## Danio rerio von Willebrand factor A domain-containing protein 5A (LOC103909810)

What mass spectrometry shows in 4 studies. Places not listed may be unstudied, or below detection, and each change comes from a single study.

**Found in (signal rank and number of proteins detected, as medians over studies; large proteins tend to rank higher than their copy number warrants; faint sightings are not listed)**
gastrointestinal tract | no. 1000 of 1700 (1 study)
sperm | no. 2200 of 4700 (1 study)
liver | no. 3500 of 5200 (1 study)

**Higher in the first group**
day 14 (stationary phase) vs day 8 (exponential phase) — zebrafish PAC2 embryonic cell line cultured cells — 1.5× (n=4)
day 28 (late stationary phase) vs day 4 (early exponential phase) — zebrafish PAC2 embryonic cell line cultured cells — 1.7× (n=3)
day 18 (early stationary phase) vs day 7 (mid-exponential phase) — zebrafish PAC2 embryonic cell line cultured cells — 1.5× (n=3)